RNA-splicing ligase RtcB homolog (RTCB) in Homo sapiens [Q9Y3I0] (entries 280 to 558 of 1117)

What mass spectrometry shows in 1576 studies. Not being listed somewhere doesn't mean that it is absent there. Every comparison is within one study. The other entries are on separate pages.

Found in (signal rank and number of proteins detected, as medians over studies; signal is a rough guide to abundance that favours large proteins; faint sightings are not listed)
  KARPAS-45 cells	#390 of 3400 (1 study)
  placental villi	#380 of 3200 (1 study)
  SK-OV-3 cells	#400 of 3400 (6 studies, 220 to 710)
  kidney tubulointerstitium	#560 of 6800 (1 study)
  DLD-1 cells	#420 of 3800 (9 studies, middle half 290 to 440)
  NT2 cells	#530 of 6100 (2 studies, 520 to 540)
  OMM2.5 cells	#400 of 3400 (1 study)
  Ramos cells	#460 of 4500 (5 studies, 310 to 620)
  OCI-AML2 cells	#500 of 5200 (2 studies, 420 to 580)
  lung tumor	#470 of 4700 (5 studies, 340 to 830)
  N/TERT keratinocytes	#470 of 4700 (1 study)
  Ewing sarcoma cells	#590 of 7300 (1 study)
  pluripotent stem cells	#520 of 5600 (1 study)
  HUVEC-CS cells	#530 of 5900 (1 study)
  placental villi (Homo sapiens with Zika virus)	#400 of 3200 (1 study)
  SKM-1 cells	#540 of 6000 (1 study)
  olfactory neuroepithelial cells	#380 of 2900 (1 study)
  SK-MEL-239 cells	#480 of 4700 (1 study)
  CD34+ bone marrow cells	#450 of 4100 (1 study)
  HK-2 cells	#480 of 4600 (2 studies, 200 to 760)
  OV231 cells	#600 of 7200 (1 study)
  small airway	#360 of 2600 (1 study)
  bone marrow mesenchymal stromal cells	#490 of 4800 (2 studies, 410 to 580)
  fibroblasts	#540 of 5700 (6 studies, 280 to 1000)
  UPMD2 cells	#400 of 3200 (1 study)
  HLE-B3 cells	#480 of 4600 (1 study)
  endothelial colony forming cells	#650 of 8300 (1 study)
  GSC456 glioblastoma stem cells	#600 of 7000 (1 study)
  Merkel cell carcinoma xenograft tumor (Homo sapiens with Mus musculus)	#740 of 11000 (1 study)
  U937 cells	#520 of 5400 (6 studies, 340 to 930)
  dental pulp stem cells	#470 of 4400 (1 study)
  2102Ep cells	#410 of 3200 (1 study)
  WaGa cells (Homo sapiens with Merkel cell polyomavirus)	#460 of 4200 (1 study)
  SK-N-BE(2) cells	#580 of 6600 (2 studies, 370 to 800)
  germinal vesicle oocytes	#560 of 6000 (1 study)
  LOUCY cells	#440 of 3600 (1 study)
  HPNE cells	#510 of 4900 (1 study)
  UPMM3 cells	#410 of 3200 (1 study)
  H1975 cells	#400 of 3000 (1 study)
  HFE cells	#300 of 1700 (1 study)
  right atrium	#530 of 5200 (2 studies, 440 to 620)
  LM3 cells	#530 of 5300 (1 study)
  ARPE-19 cells	#590 of 6600 (2 studies, 520 to 660)
  diffuse intrinsic pontine glioma cells	#370 of 2600 (1 study)
  H4 cells	#520 of 5100 (1 study)
  OCI-AML5 cells	#560 of 5900 (1 study)
  regulatory T cells	#410 of 3100 (1 study)
  MDA-MB-468 cells	#550 of 5600 (5 studies, 320 to 680)
  exocrine pancreas	#560 of 5800 (2 studies, 420 to 710)
  bronchial epithelial cells (Homo sapiens with Severe acute respiratory syndrome coronavirus 2)	#540 of 5400 (1 study)
  craniopharyngioma	#440 of 3600 (1 study)
  urothelial tumoroids	#460 of 3800 (1 study)
  enteroids	#590 of 6300 (1 study)
  HMy2.C1R cells	#650 of 7700 (1 study)
  HepAD38 cells	#490 of 4400 (1 study)
  NCI-H2030 cells	#560 of 5600 (2 studies, 540 to 580)
  ovarian carcinoma	#500 of 4400 (1 study)
  NCI-H838 cells	#420 of 3100 (1 study)
  ACHN cells	#440 of 3400 (1 study)
  Burkitt lymphoma tumor	#520 of 4900 (1 study)
  iPSC-derived neural stem cells (Homo sapiens with Dengue virus)	#290 of 1500 (1 study)
  A549-ACE2 cells (Homo sapiens with Severe acute respiratory syndrome-related coronavirus)	#570 of 5700 (1 study)
  A431 cells	#590 of 6200 (4 studies, 440 to 920)
  naive B cells	#430 of 3300 (2 studies, 390 to 480)
  intermediate monocytes	#490 of 4100 (1 study)
  HaCaT cells	#380 of 2500 (9 studies, middle half 300 to 530)
  JeKo-1 cells	#560 of 5500 (1 study)
  DKFZ-BT66 cells	#580 of 5700 (1 study)
  SW620 cells	#540 of 5000 (6 studies, 280 to 820)
  astrocytes (Homo sapiens with Human immunodeficiency virus 1 with Severe acute respiratory syndrome coronavirus 2)	#570 of 5600 (1 study)
  urothelial tumor cells	#460 of 3700 (1 study)
  RD cells	#670 of 7700 (2 studies, 570 to 770)
  myoblasts (Homo sapiens with Zika virus)	#440 of 3300 (1 study)
  hTERT RPE-1 cells	#650 of 7100 (3 studies, 530 to 700)
  cholangiocytes	#660 of 7500 (1 study)
  SCC-25 cells	#440 of 3300 (1 study)
  MKL-1 cells (Homo sapiens with Merkel cell polyomavirus)	#480 of 3900 (1 study)
  HSB-2 cells	#440 of 3300 (1 study)
  U-87 MG cells	#550 of 5200 (4 studies, 500 to 710)
  BE(2)-C cells	#570 of 5400 (2 studies, 400 to 740)
  premotor cortex	#470 of 3700 (1 study)
  brain organoids (Homo sapiens with Oropouche virus)	#560 of 5200 (1 study)
  P12-ICHIKAWA cells	#450 of 3300 (1 study)
  MOLT-16 cells	#450 of 3400 (1 study)
  A549 cells (Homo sapiens with Influenza B virus)	#560 of 5300 (1 study)
  Calu-3 cells	#670 of 7400 (2 studies, 560 to 780)
  IMR-90 cells	#670 of 7500 (1 study)
  dentate gyrus	#540 of 4900 (1 study)
  hepatic stellate cells	#620 of 6400 (1 study)
  liver sinusoidal endothelial cells	#640 of 6800 (1 study)
  ALL-SIL cells	#450 of 3300 (1 study)
  astrocytes (Homo sapiens with Severe acute respiratory syndrome coronavirus 2)	#580 of 5600 (1 study)
  kidney organoids	#480 of 3800 (2 studies, 350 to 620)
  SW1990 cells	#650 of 7000 (1 study)
  ileum	#460 of 3500 (1 study)
  oocytes	#340 of 1900 (1 study)
  VCaP cells	#620 of 6300 (2 studies, 430 to 820)
  epidermis of skin equivalent	#480 of 3700 (1 study)
  colorectal cancer organoids	#530 of 4600 (4 studies, 290 to 700)
  HepG2 cells	#610 of 6000 (20 studies, middle half 420 to 720)
  mammary epithelial and breast cancer cell lines	#520 of 4300 (1 study)
  ML-2 cells	#600 of 5800 (1 study)
  NB4 cells	#550 of 4900 (2 studies, 520 to 590)
  dermal microvascular endothelial cells	#650 of 6700 (2 studies, 300 to 990)
  blastocyst	#600 of 5800 (1 study)
  HCC1937 cells	#500 of 4100 (1 study)
  RD cells (Homo sapiens with Enterovirus A71)	#400 of 2600 (1 study)
  AML blasts	#600 of 5800 (2 studies, 470 to 740)
  melanoma	#680 of 7300 (3 studies, 460 to 970)
  MAST109 cells	#740 of 8700 (1 study)
  internal thoracic artery endothelial cells	#440 of 3000 (1 study)
  breast tumor	#450 of 3200 (9 studies, middle half 400 to 500)
  MKN cells	#380 of 2200 (1 study)
  CD3+ T cells	#440 of 3100 (1 study)
  KM12 cells	#590 of 5500 (2 studies, 550 to 630)
  coronary artery endothelial cells	#500 of 3900 (4 studies, 340 to 770)
  skin fibroblasts	#500 of 3900 (10 studies, middle half 410 to 620)
  keratinocytes	#510 of 4100 (6 studies, 300 to 1300)
  H1792 cells	#430 of 2900 (1 study)
  induced regulatory T cells	#470 of 3500 (1 study)
  22Rv1 cells	#570 of 5100 (9 studies, middle half 440 to 790)
  bronchoalveolar lavage fluid	#550 of 4600 (1 study)
  glomeruli	#500 of 3800 (2 studies, 340 to 660)
  CCRF-CEM cells	#490 of 3600 (1 study)
  Huh1 cells	#620 of 5900 (2 studies, 450 to 780)
  MCF7-TR cells	#290 of 1300 (1 study)
  iPSC-derived midbrain dopaminergic neurons	#660 of 6800 (2 studies, 620 to 700)
  T-ALL cells	#560 of 4800 (2 studies, 550 to 570)
  MEG-01 cells	#690 of 7300 (2 studies, 640 to 740)
  hCMEC/D3 cells	#600 of 5500 (2 studies, 420 to 790)
  BT-549 cells	#620 of 5900 (4 studies, 240 to 820)
  aortic endothelial cells	#640 of 6100 (2 studies, 580 to 690)
  kidney tubules	#570 of 5000 (1 study)
  transplanted colon organoids	#560 of 4700 (1 study)
  leukemic stem/progenitor cells	#720 of 7800 (1 study)
  Huh7 cells (Homo sapiens with SARS coronavirus)	#660 of 6500 (1 study)
  retina	#520 of 4100 (2 studies, 190 to 860)
  cardiac fibroblasts	#460 of 3200 (2 studies, 360 to 560)
  HCCLM3 cells	#630 of 5800 (1 study)
  brainstem organoids	#450 of 3000 (1 study)
  nasal epithelium ALI culture	#540 of 4300 (1 study)
  NT2-D1 cells	#580 of 4800 (1 study)
  colon	#540 of 4300 (9 studies, middle half 440 to 640)
  low-density neutrophils	#470 of 3200 (1 study)
  iPSC-derived neural stem cells	#320 of 1500 (1 study)
  D283 Med cells	#810 of 9600 (1 study)
  RPE1 cells	#450 of 3000 (6 studies, 200 to 660)
  NIH:OVCAR-3 cells	#580 of 4900 (1 study)
  nasal epithelium ALI culture (Homo sapiens with Severe acute respiratory syndrome coronavirus 2)	#550 of 4300 (1 study)
  OCI cells	#450 of 2900 (1 study)
  Caco-2 cells	#560 of 4500 (7 studies, 340 to 930)
  MCF7 cells	#540 of 4100 (38 studies, middle half 400 to 690)
  epithelium overlying fibroblastic foci	#420 of 2500 (1 study)
  K562 cells	#650 of 5900 (23 studies, middle half 410 to 760)
  HPDE cells	#420 of 2500 (1 study)
  IGROV1 cells	#610 of 5200 (1 study)
  SK-HEP-1 cells	#510 of 3600 (1 study)
  HT-29 cells	#720 of 7100 (6 studies, 370 to 1200)
  activated CD4+ T cells	#500 of 3400 (1 study)
  LUHMES cells	#590 of 4700 (2 studies, 390 to 780)
  neuroepithelial stem cells	#490 of 3200 (1 study)
  bone marrow-derived mesenchymal stromal cells	#220 of 650 (1 study)
  Huh7 cells	#710 of 6900 (13 studies, middle half 570 to 920)
  HPB-ALL cells	#490 of 3200 (1 study)
  C1R cells	#410 of 2200 (1 study)
  iPSC-derived cardiomyocyte differentiation culture	#570 of 4400 (1 study)
  pancreatic tumor	#620 of 5100 (4 studies, 580 to 720)
  T47D cells	#560 of 4300 (8 studies, middle half 510 to 610)
  T cells	#530 of 3700 (7 studies, 420 to 840)
  ECRF24 cells	#500 of 3300 (1 study)
  left atrium	#630 of 5300 (1 study)
  Mast97 cells	#810 of 8700 (1 study)
  pericytes	#700 of 6500 (1 study)
  NUGC cells	#410 of 2200 (1 study)
  hTERT-BJ-5ta fibroblasts	#420 of 2300 (1 study)
  SK-N-SH cells (Homo sapiens with Japanese encephalitis virus)	#500 of 3200 (1 study)
  H4 neuroglioma cells	#520 of 3500 (1 study)
  pleura	#650 of 5500 (1 study)
  OVCAR-8 cells	#680 of 6000 (3 studies, 250 to 1000)
  HFF-1 cells (Homo sapiens with Monkeypox virus)	#480 of 3000 (1 study)
  adipose tissue mast cells	#480 of 3000 (1 study)
  SK-MEL-147 cells	#790 of 8000 (1 study)
  foreskin fibroblasts	#480 of 3000 (3 studies, 480 to 510)
  dermal fibroblasts	#650 of 5300 (10 studies, middle half 540 to 690)
  endometrial stromal cells	#320 of 1300 (1 study)
  iPSC-derived midbrain progenitor cells	#730 of 6700 (1 study)
  SK-N-SH cells (Homo sapiens with West Nile virus)	#510 of 3200 (1 study)
  BT-474 cells	#680 of 5800 (4 studies, 140 to 810)
  metastatic pancreatic ductal adenocarcinoma tumor	#750 of 7000 (1 study)
  Panc-1 cells	#670 of 5600 (8 studies, middle half 660 to 770)
  1411H cells	#410 of 2100 (1 study)
  MV4-11 cells	#720 of 6300 (6 studies, 570 to 800)
  SUP-T1 cells	#470 of 2700 (2 studies, 400 to 530)
  DKFZ-BT40 cells	#680 of 5600 (1 study)
  A375 cells	#680 of 5800 (15 studies, middle half 510 to 830)
  KCNR cells	#840 of 8700 (1 study)
  CHME3 cells	#560 of 3800 (1 study)
  myospheres	#450 of 2500 (1 study)
  colon organoids	#520 of 3300 (3 studies, 480 to 720)
  UPMM2 cells	#500 of 3000 (1 study)
  LGG275 astrocytoma cells	#660 of 5300 (1 study)
  skin organoid epidermis	#760 of 7100 (1 study)
  pancreatic β-like cell spheroids	#440 of 2400 (1 study)
  HFF-1 cells	#620 of 4700 (4 studies, 420 to 1100)
  imBMEP-A cells	#540 of 3500 (1 study)
  prostate tumor xenograft	#360 of 1500 (1 study)
  MIA PaCa-2 cells	#660 of 5100 (13 studies, middle half 520 to 740)
  iPS cells	#530 of 3400 (5 studies, 440 to 650)
  LNCaP cells	#650 of 5000 (8 studies, middle half 450 to 910)
  B cells	#490 of 2900 (3 studies, 290 to 630)
  LN-229 cells	#410 of 2000 (2 studies, 400 to 410)
  143B cells	#620 of 4500 (1 study)
  melanoma tumor	#480 of 2700 (1 study)
  WI-38 cells	#460 of 2500 (1 study)
  colorectal tumor	#590 of 4000 (5 studies, 480 to 1500)
  differentiated neurons	#520 of 3200 (1 study)
  HCT116 cells	#660 of 5100 (34 studies, middle half 520 to 860)
  MDA-MB-231 cells	#600 of 4100 (40 studies, middle half 470 to 790)
  ChiPS4 cells	#580 of 3900 (1 study)
  AC16 cells	#750 of 6500 (2 studies, 650 to 840)
  NCI-H929 cells	#860 of 8500 (1 study)
  CD4+ T cells	#670 of 5200 (4 studies, 300 to 920)
  OE19 cells	#530 of 3200 (1 study)
  SK-N-SH cells	#540 of 3300 (1 study)
  LX-2 cells	#800 of 7300 (2 studies, 630 to 970)
  hematopoietic stem cells	#550 of 3500 (1 study)
  BLM cells	#820 of 7700 (1 study)
  SGBS preadipocytes	#480 of 2600 (1 study)
  prostate cancer cells	#790 of 7100 (3 studies, 520 to 800)
  BT12 cells	#460 of 2400 (1 study)
  DU145 cells	#740 of 6200 (2 studies, 630 to 860)
  THP-1 macrophages	#650 of 4800 (9 studies, middle half 620 to 860)
  HMEC-1 cells	#550 of 3300 (1 study)
  WPMY-1 cells	#520 of 3100 (1 study)
  prostate	#480 of 2500 (5 studies, 300 to 1200)
  AMO-1 cells	#600 of 3900 (2 studies, 330 to 870)
  Huh7 xenograft tumor (Homo sapiens with Mus musculus)	#640 of 4400 (1 study)
  OMM2.3 cells	#550 of 3300 (1 study)
  colon mucosa	#590 of 3700 (4 studies, 410 to 710)
  glioblastoma	#550 of 3200 (7 studies, 270 to 830)
  T24 cells	#640 of 4400 (4 studies, 420 to 850)
  U251 cells	#710 of 5400 (3 studies, 360 to 790)
  THP-1 cells (Homo sapiens with Mycobacterium marinum)	#540 of 3100 (1 study)
  OCI-AML3 cells	#640 of 4300 (3 studies, 500 to 710)
  articular chondrocytes	#610 of 4000 (2 studies, 510 to 720)
  Caki-1 cells	#460 of 2200 (3 studies, 360 to 700)
  iPSC-derived microglia	#680 of 4800 (4 studies, 370 to 800)
  intestinal epithelial cell monolayers	#720 of 5500 (1 study)
  hESC-derived organoids	#830 of 7200 (1 study)
  neuroblastoma cells	#470 of 2300 (2 studies, 450 to 500)
  SeAx cells	#580 of 3500 (1 study)
  tumor-associated macrophages	#670 of 4700 (2 studies, 630 to 710)
  frontal lobe	#540 of 3000 (1 study)
  JJN-3 cells	#910 of 8400 (1 study)
  bronchial epithelial cells	#610 of 3700 (3 studies, 510 to 930)
  MOLM-13 cells	#690 of 4800 (4 studies, 580 to 860)
  AsPC-1 cells	#630 of 4000 (3 studies, 580 to 800)
  brain	#680 of 4700 (5 studies, 650 to 1400)
  limbal epithelial stem cells	#640 of 4100 (1 study)
  skeletal muscle organoids	#300 of 920 (1 study)
  high-grade glioma	#590 of 3500 (2 studies, 430 to 760)
  MNT-1 cells	#770 of 5800 (2 studies, 760 to 770)
  HSMM-C3 cells	#650 of 4100 (1 study)
  thyroid gland	#640 of 4000 (3 studies, 610 to 650)
  SF188 cells	#530 of 2800 (1 study)
  SQ20B cells	#580 of 3200 (1 study)
  ES-2 cells	#710 of 4800 (1 study)
  BPH1 cells	#410 of 1600 (1 study)
  dorsolateral prefrontal cortex	#540 of 2800 (1 study)
  KG-1a cells	#790 of 6000 (1 study)
  prostate cancer organoids	#860 of 7100 (1 study)
  RH36 cells	#670 of 4300 (1 study)
  MelJuSo cells	#730 of 5000 (2 studies, 700 to 760)
  HCC827 cells	#690 of 4500 (2 studies, 240 to 1100)
  alveolar type 2 epithelial cells	#520 of 2600 (1 study)
  paraganglioma	#600 of 3500 (1 study)
  LNCaP-abl cells	#450 of 1900 (1 study)
  SW1710 cells	#520 of 2500 (1 study)
  adrenal medulla	#510 of 2400 (1 study)